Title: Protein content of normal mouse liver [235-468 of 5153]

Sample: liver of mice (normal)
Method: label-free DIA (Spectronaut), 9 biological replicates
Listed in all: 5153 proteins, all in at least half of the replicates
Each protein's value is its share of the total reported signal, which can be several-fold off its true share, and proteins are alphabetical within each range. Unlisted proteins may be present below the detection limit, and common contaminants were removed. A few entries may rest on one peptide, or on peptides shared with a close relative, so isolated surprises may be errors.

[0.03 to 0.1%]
Ester hydrolase C11orf54 homolog (?)
Arylacetamide deacetylase (Aadac)
Alpha-aminoadipic semialdehyde synthase, mitochondrial (Aass)
4-aminobutyrate aminotransferase, mitochondrial (Abat)
ATP-binding cassette sub-family D member 3 (Abcd3)
3-ketoacyl-CoA thiolase B, peroxisomal (Acaa1b)
Short-chain specific acyl-CoA dehydrogenase, mitochondrial (Acads)
Very long-chain specific acyl-CoA dehydrogenase, mitochondrial (Acadvl)
Cytoplasmic aconitate hydratase (Aco1)
Alpha-actinin-1 (Actn1)
Alanine--glyoxylate aminotransferase (Agxt)
Apoptosis-inducing factor 1, mitochondrial (Aifm1)
Adenylate kinase 2, mitochondrial (Ak2)
GTP:AMP phosphotransferase AK3, mitochondrial (Ak3)
Aldo-keto reductase family 1 member C13 (Akr1c13)
Aflatoxin B1 aldehyde reductase member 2 (Akr7a2)
Aldehyde dehydrogenase X, mitochondrial (Aldh1b1)
Aldehyde dehydrogenase family 3 member A2 (Aldh3a2)
Aldehyde dehydrogenase family 3 member B1 (Aldh3b1)
2-aminomuconic semialdehyde dehydrogenase (Aldh8a1)
4-trimethylaminobutyraldehyde dehydrogenase (Aldh9a1)
Probable imidazolonepropionase (Amdhd1)
Acidic leucine-rich nuclear phosphoprotein 32 family member A (Anp32a)
Annexin A5 (Anxa5)
Aldehyde oxidase 3 (Aox3)
Aspartate dehydrogenase domain-containing protein (Aspdh)
Sodium/potassium-transporting ATPase subunit alpha-1 (Atp1a1)
ATP synthase F(1) complex subunit epsilon, mitochondrial (Atp5f1e)
ATP synthase F(0) complex subunit e, mitochondrial (Atp5me)
ATP synthase F(0) complex subunit g, mitochondrial (Atp5mg)
Flavin reductase (NADPH) (Blvrb)
Serine hydrolase BPHL (Bphl)
Calnexin (Canx)
Carbonyl reductase [NADPH] 1 (Cbr1)
Carbonyl reductase [NADPH] 3 (Cbr3)
T-complex protein 1 subunit zeta (Cct6a)
Liver carboxylesterase 1 (Ces1)
Pyrethroid hydrolase Ces2a (Ces2a)
Acylcarnitine hydrolase (Ces2c)
Cofilin-1 (Cfl1)
Choline dehydrogenase, mitochondrial (Chdh)
Clathrin heavy chain 1 (Cltc)
Carboxymethylenebutenolidase homolog (Cmbl)
Catechol O-methyltransferase (Comt)
Cytochrome c oxidase subunit 5B, mitochondrial (Cox5b)
Cytochrome c oxidase subunit 6C (Cox6c)
Carnitine O-palmitoyltransferase 1, liver isoform (Cpt1a)
Carnitine O-palmitoyltransferase 2, mitochondrial (Cpt2)
Quinone oxidoreductase (Cryz)
Citrate synthase, mitochondrial (Cs)
Cytochrome b5 type B (Cyb5b)
Cytochrome c1, heme protein, mitochondrial (Cyc1)
Cytochrome c, somatic (Cycs)
Cytochrome P450 1A2 (Cyp1a2)
Cytochrome P450 2A12 (Cyp2a12)
Cytochrome P450 2C50 (Cyp2c50)
Cytochrome P450 2D26 (Cyp2d26)
Cytochrome P450 4A10 (Cyp4a10)
Cytochrome P450 4A12A (Cyp4a12a)
Lipoamide acyltransferase component of branched-chain alpha-keto acid dehydrogenase complex, mitochondrial (Dbt)
N(G),N(G)-dimethylarginine dimethylaminohydrolase 1 (Ddah1)
Dolichyl-diphosphooligosaccharide--protein glycosyltransferase 48 kDa subunit (Ddost)
Peroxisomal 2,4-dienoyl-CoA reductase [(3E)-enoyl-CoA-producing] (Decr2)
Dehydrogenase/reductase SDR family member 1 (Dhrs1)
Dihydrolipoyl dehydrogenase, mitochondrial (Dld)
Dihydrolipoyllysine-residue succinyltransferase component of 2-oxoglutarate dehydrogenase complex, mitochondrial (Dlst)
Dihydropyrimidine dehydrogenase [NADP(+)] (Dpyd)
Dihydropyrimidinase (Dpys)
Cytoplasmic dynein 1 light intermediate chain 2 (Dync1li2)
3-beta-hydroxysteroid-Delta(8),Delta(7)-isomerase (Ebp)
Enoyl-CoA delta isomerase 1, mitochondrial (Eci1)
Elongation factor 1-beta (Eef1b)
Elongation factor 1-delta (Eef1d)
Elongation factor 1-gamma (Eef1g)
116 kDa U5 small nuclear ribonucleoprotein component (Eftud2)
Persulfide dioxygenase ETHE1, mitochondrial (Ethe1)
Fatty acid synthase (Fasn)
Ubiquitin-like FUBI-ribosomal protein eS30 fusion protein (Fau)
Farnesyl pyrophosphate synthase (Fdps)
Fibrinogen alpha chain (Fga)
Formimidoyltransferase-cyclodeaminase (Ftcd)
Ferritin light chain 1 (Ftl1)
Glutamine amidotransferase-like class 1 domain-containing protein 3, mitochondrial (Gatd3)
1,4-alpha-glucan-branching enzyme (Gbe1)
Glutaryl-CoA dehydrogenase, mitochondrial (Gcdh)
Glutamate--cysteine ligase regulatory subunit (Gclm)
Glycerol-3-phosphate dehydrogenase 1-like protein (Gpd1l)
Alanine aminotransferase 1 (Gpt)
Alanine aminotransferase 2 (Gpt2)
Glutathione S-transferase A2 (Gsta2)
Glutathione S-transferase A4 (Gsta4)
Glutathione S-transferase omega-1 (Gsto1)
Glutathione S-transferase theta-1 (Gstt1)
L-gulonolactone oxidase (Gulo)
Histone H1.0 (H1-0)
Histidine ammonia-lyase (Hal)
3-hydroxyisobutyrate dehydrogenase, mitochondrial (Hibadh)
Adenosine 5'-monophosphoramidase HINT1 (Hint1)
Adenosine 5'-monophosphoramidase HINT2 (Hint2)
Hydroxymethylglutaryl-CoA lyase, mitochondrial (Hmgcl)
Heterogeneous nuclear ribonucleoprotein K (Hnrnpk)
Heterogeneous nuclear ribonucleoprotein U (Hnrnpu)
4-hydroxy-2-oxoglutarate aldolase, mitochondrial (Hoga1)
3-hydroxyacyl-CoA dehydrogenase type-2 (Hsd17b10)
Isocitrate dehydrogenase [NADP], mitochondrial (Idh2)
Immunoglobulin kappa constant (Igkc)
Isovaleryl-CoA dehydrogenase, mitochondrial (Ivd)
Ketohexokinase (Khk)
Kynurenine 3-monooxygenase (Kmo)
Endoribonuclease LACTB2 (Lactb2)
Probable D-lactate dehydrogenase, mitochondrial (Ldhd)
Amine oxidase [flavin-containing] B (Maob)
tRNA N(3)-cytidine methyltransferase METTL2 (Mettl2)
Macrophage migration inhibitory factor (Mif)
Moesin (Msn)
Mitochondrial peptide methionine sulfoxide reductase (Msra)
Mitochondrial amidoxime-reducing component 1 (Mtarc1)
Mitochondrial carrier homolog 2 (Mtch2)
C-1-tetrahydrofolate synthase, cytoplasmic (Mthfd1)
Exosome RNA helicase MTR4 (Mtrex)
Microsomal triglyceride transfer protein large subunit (Mttp)
Murinoglobulin-1 (Mug1)
Major urinary protein 2 (Mup2)
N-acetyltransferase 8F1 (Nat8f1)
Cytochrome c oxidase subunit NDUFA4 (Ndufa4)
NADH-ubiquinone oxidoreductase 75 kDa subunit, mitochondrial (Ndufs1)
NADH dehydrogenase [ubiquinone] iron-sulfur protein 3, mitochondrial (Ndufs3)
Protein NipSnap homolog 1 (Nipsnap1)
Peroxisomal coenzyme A diphosphatase NUDT7 (Nudt7)
Polyadenylate-binding protein 1 (Pabpc1)
Phenazine biosynthesis-like domain-containing protein 1 (Pbld1)
Poly(rC)-binding protein 1 (Pcbp1)
Pyruvate dehydrogenase E1 component subunit alpha, somatic form, mitochondrial (Pdha1)
Pyruvate dehydrogenase E1 component subunit beta, mitochondrial (Pdhb)
Protein disulfide-isomerase A4 (Pdia4)
Phosphatidylethanolamine-binding protein 1 (Pebp1)
Peroxisomal trans-2-enoyl-CoA reductase (Pecr)
Profilin-1 (Pfn1)
Phosphoglycerate mutase 1 (Pgam1)
Phosphoglucomutase-1 (Pgm1)
Membrane-associated progesterone receptor component 2 (Pgrmc2)
Prohibitin 1 (Phb1)
Prohibitin-2 (Phb2)
Serum paraoxonase/arylesterase 1 (Pon1)
NADPH--cytochrome P450 reductase (Por)
Inorganic pyrophosphatase (Ppa1)
Peptidyl-prolyl cis-trans isomerase B (Ppib)
Peroxiredoxin-2 (Prdx2)
Thioredoxin-dependent peroxide reductase, mitochondrial (Prdx3)
Prosaposin (Psap)
Proteasome activator complex subunit 1 (Psme1)
Parathymosin (Ptms)
Glycogen phosphorylase, liver form (Pygl)
Dihydropteridine reductase (Qdpr)
Nicotinate-nucleotide pyrophosphorylase [carboxylating] (Qprt)
Receptor expression-enhancing protein 6 (Reep6)
Large ribosomal subunit protein uL1 (Rpl10a)
Large ribosomal subunit protein uL5 (Rpl11)
Large ribosomal subunit protein uL11 (Rpl12)
Large ribosomal subunit protein uL13 (Rpl13a)
Large ribosomal subunit protein eL14 (Rpl14)
Large ribosomal subunit protein uL22 (Rpl17)
Large ribosomal subunit protein eL20 (Rpl18a)
Large ribosomal subunit protein eL19 (Rpl19)
Large ribosomal subunit protein eL22 (Rpl22)
Large ribosomal subunit protein uL14 (Rpl23)
Large ribosomal subunit protein eL24 (Rpl24)
Large ribosomal subunit protein uL24 (Rpl26)
Large ribosomal subunit protein eL28 (Rpl28)
Large ribosomal subunit protein uL3 (Rpl3)
Large ribosomal subunit protein eL30 (Rpl30)
Large ribosomal subunit protein eL31 (Rpl31)
Large ribosomal subunit protein eL32 (Rpl32)
Large ribosomal subunit protein uL29 (Rpl35)
Large ribosomal subunit protein eL33 (Rpl35a)
Large ribosomal subunit protein eL36 (Rpl36)
Large ribosomal subunit protein eL42 (Rpl36a)
Large ribosomal subunit protein eL38 (Rpl38)
Large ribosomal subunit protein uL4 (Rpl4)
Large ribosomal subunit protein eL6 (Rpl6)
Large ribosomal subunit protein eL8 (Rpl7a)
Large ribosomal subunit protein uL2 (Rpl8)
Large ribosomal subunit protein uL6 (Rpl9)
Large ribosomal subunit protein uL10 (Rplp0)
Dolichyl-diphosphooligosaccharide--protein glycosyltransferase subunit 1 (Rpn1)
Dolichyl-diphosphooligosaccharide--protein glycosyltransferase subunit 2 (Rpn2)
Small ribosomal subunit protein uS17 (Rps11)
Small ribosomal subunit protein eS12 (Rps12)
Small ribosomal subunit protein uS8 (Rps15a)
Small ribosomal subunit protein eS19 (Rps19)
Small ribosomal subunit protein uS10 (Rps20)
Small ribosomal subunit protein uS12 (Rps23)
Small ribosomal subunit protein eS26 (Rps26)
Small ribosomal subunit protein eS27-like (Rps27l)
Small ribosomal subunit protein eS1 (Rps3a)
Small ribosomal subunit protein uS7 (Rps5)
Small ribosomal subunit protein eS7 (Rps7)
Small ribosomal subunit protein eS8 (Rps8)
Short-chain dehydrogenase/reductase family 9C member 7 (Sdr9c7)
Selenide, water dikinase 2 (Sephs2)
Alpha-1-antitrypsin 1-1 (Serpina1a)
Serine hydroxymethyltransferase, cytosolic (Shmt1)
Tricarboxylate transport protein, mitochondrial (Slc25a1)
Mitochondrial dicarboxylate carrier (Slc25a10)
Mitochondrial carnitine/acylcarnitine carrier protein (Slc25a20)
Long-chain fatty acid transport protein 2 (Slc27a2)
Long-chain fatty acid transport protein 5 (Slc27a5)
Staphylococcal nuclease domain-containing protein 1 (Snd1)
Superoxide dismutase [Mn], mitochondrial (Sod2)
Sepiapterin reductase (Spr)
START domain-containing protein 10 (Stard10)
Succinate--CoA ligase [ADP-forming] subunit beta, mitochondrial (Sucla2)
Succinate--CoA ligase [GDP-forming] subunit beta, mitochondrial (Suclg2)
Sulfite oxidase, mitochondrial (Suox)
Transaldolase (Taldo1)
Very-long-chain enoyl-CoA reductase (Tecr)
Serotransferrin (Tf)
Protein-glutamine gamma-glutamyltransferase 2 (Tgm2)
Tubulin alpha-4A chain (Tuba4a)
Elongation factor Tu, mitochondrial (Tufm)
Thioredoxin (Txn)
UDP-glucose 6-dehydrogenase (Ugdh)
UTP--glucose-1-phosphate uridylyltransferase (Ugp2)
UDP-glucuronosyltransferase 1A6 (Ugt1a6)
UDP-glucuronosyltransferase 2A3 (Ugt2a3)
Cytochrome b-c1 complex subunit Rieske, mitochondrial (Uqcrfs1)
Cytochrome b-c1 complex subunit 6, mitochondrial (Uqcrh)
5-hydroxyisourate hydrolase (Urah)
Transitional endoplasmic reticulum ATPase (Vcp)
Non-selective voltage-gated ion channel VDAC1 (Vdac1)
Non-selective voltage-gated ion channel VDAC3 (Vdac3)
14-3-3 protein epsilon (Ywhae)
14-3-3 protein gamma (Ywhag)
14-3-3 protein zeta/delta (Ywhaz)